**Positive-mode lipid profile of euthermic Syrian hamster brain**

Whole right brain hemispheres were taken from adult male Syrian hamsters kept under normal housing conditions, without being induced to hibernate. Their lipids were extracted with methanol and MTBE and profiled by reversed-phase liquid chromatography with high-resolution tandem mass spectrometry in positive ion mode. This mode mainly captures choline- and ethanolamine-containing phospholipids, sphingomyelins, glycosylceramides and neutral glycerolipids.

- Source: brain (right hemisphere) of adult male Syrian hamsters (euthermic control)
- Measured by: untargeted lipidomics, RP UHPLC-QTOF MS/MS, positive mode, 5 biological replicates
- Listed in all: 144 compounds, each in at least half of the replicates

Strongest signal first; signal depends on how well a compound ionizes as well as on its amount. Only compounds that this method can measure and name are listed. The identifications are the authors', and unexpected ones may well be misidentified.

- PC 16:0_18:1
- PC 16:0_16:0
- SM 18:1;O2/18:0
- HexCer 38:1;O4
- PC 18:0_18:1
- PE 18:0_20:3
- PC 16:0_20:4
- PE 18:1_20:1
- SM 18:2;O2/22:0
- PC 16:0_22:6
- PC 18:1_18:1
- PE 18:0_22:6
- PE 16:0_22:6
- PE 18:0_18:1
- PC 16:0_18:0
- PC 18:0_20:4
- PC 32:1
- PC 16:0_16:1
- HexCer 42:1;O3
- PE 18:0_20:4
- PC 18:0_22:6
- SM 18:1;O2/20:0
- PC 34:2
- PC 16:0_18:2
- PE 18:0_18:4
- SM 18:2;O2/18:0
- HexCer 18:1;O2/23:0;O
- PC O-22:2_20:4
- HexCer 18:0;O2/24:0;O
- SM 18:1;O2/16:0
- PC 18:1_20:1
- PE 16:0_18:1
- PC O-38:2
- PE 18:0_20:1
- HexCer 18:1;O2/20:0;O
- PE 18:1_18:1
- LPC 16:0
- PC O-35:1
- HexCer 18:1;O2/22:1;O
- PC O-40:1
- PC 14:0_16:0
- HexCer 18:2;O2/22:0;O
- PC 16:0_20:0
- PE 18:0_22:2
- PC 38:3
- PC 35:0
- PC 17:0_18:1
- PC O-40:6
- PE P-18:0_22:4
- HexCer 18:1;O2/24:0;O
- LPC 18:1
- PE O-16:0_18:2
- SM 18:1;O2/22:0
- PE O-18:0_18:2
- PC 36:2
- PC 16:0_22:4
- SM 18:1;O2/24:0
- HexCer 42:3;O3
- DG 18:0_20:4
- PE 16:0_18:0
- HexCer 18:1;O2/18:0;O
- PC 18:1_22:1
- HexCer 18:1;O2/18:0
- PC 33:0
- PC 33:1
- PC 16:0_17:1
- HexCer 44:2;O3
- PC 18:0_22:3
- HexCer 43:2;O3
- LPE 18:1
- PC O-36:1
- PC 36:3
- PC 16:0_17:0
- PC 16:0_20:3
- HexCer 18:1;O2/20:0
- PC 18:0_22:4
- PS 40:2
- PC 18:0_19:1
- PC 35:1
- LPC 18:0
- PS 18:0_20:4
- MG 18:0
- PS 40:4
- SM 18:0;O2/18:0
- PC 39:1
- PC 15:0_16:0
- PC 32:0
- PC O-16:0_16:0
- LPE 20:1
- DG 42:5
- SM 18:0;O2/22:0
- LPE 18:0
- MG 16:0
- PC 42:2
- LPE 16:0
- SM 18:1;O2/19:0
- PE O-17:0_20:2
- HexCer 18:0;O2/24:2;O
- PC O-16:0_18:0
- PC 18:1_22:0
- DG 16:0_20:4
- DG 16:1_18:0
- SM 18:0;O2/20:0
- PC 42:1
- SM 18:1;O2/17:0
- DG 18:0_18:1
- PC O-33:0
- HexCer 40:1;O3
- CAR 18:1
- TG 14:0_16:0_16:0
- LPC 18:3
- TG 15:0_16:0_16:0
- CAR 18:0
- TG 18:0_18:0_18:0
- PC O-38:1
- SM 18:0;O2/16:0
- CAR 16:0
- TG 14:0_14:0_16:0
- LPE O-18:2
- TG 14:0_16:0_16:1
- TG 14:0_15:0_16:0
- HexCer 36:1;O3
- TG 16:0_16:1_18:1
- DG 18:0_22:6
- TG 16:0_16:0_16:1
- NAE 18:1
- LPC 20:1
- LPE O-16:1
- LPE O-18:1
- PC 37:7
- HexCer 38:1;O3
- 3-Ketosphinganine
- TG 14:0_16:1_18:1
- DG 34:0
- LPC 16:1
- Palmitoylethanolamide
- SM 18:1;O2/14:0
- LPC 17:0
- LPE 22:1
- Oleoyl ethanolamide
- CAR 14:0
- LPE 18:2
- N-Stearoyl ethanolamine
- CAR 14:1

Phosphatidylcholines dominate, led by PC 16:0_18:1 and PC 16:0_16:0, followed by sphingomyelin and hexosylceramides. Hexosylceramides here are most likely galactosylceramides, which are characteristic of myelin. Docosahexaenoic acid (22:6) is prominent among the polyunsaturated chains in PC and PE, as expected for neural membranes.